# Pseudomonas aeruginosa fliF (Flagellar M-ring protein)

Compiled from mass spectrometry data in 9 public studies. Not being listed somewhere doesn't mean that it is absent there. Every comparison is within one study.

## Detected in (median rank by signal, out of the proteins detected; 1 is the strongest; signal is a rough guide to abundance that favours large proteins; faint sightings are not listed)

  cultured cells (Pseudomonas aeruginosa with Pseudomonas phage phiKZ) | #1100 of 3300 (1 study)
  cultured cells (Pseudomonas aeruginosa with Pseudomonas phage WCHPA-P1) | #1400 of 3400 (1 study)
  cultured cells | #1800 of 3500 (8 studies, middle half 1100 to 2200)

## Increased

  carbenicillin (4 h) vs untreated 4 h control — Pseudomonas aeruginosa clinical isolate LESB58 grown in cation-adjusted Mueller-Hinton broth — 1.8× (n=4)
  nutrient-replete growth vs 48 h nitrogen starvation — Pseudomonas aeruginosa UCBPP-PA14 cells in MOPS minimal medium — 2.3× (n=4)

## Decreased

  transition to carbon starvation (immediately after switch) vs 48 h nitrogen starvation — Pseudomonas aeruginosa UCBPP-PA14 cells in MOPS minimal medium — 1.6× (n=4)
  24 h carbon starvation (after nitrogen starvation) vs 48 h nitrogen starvation — Pseudomonas aeruginosa UCBPP-PA14 cells in MOPS minimal medium — 2.2× (n=4)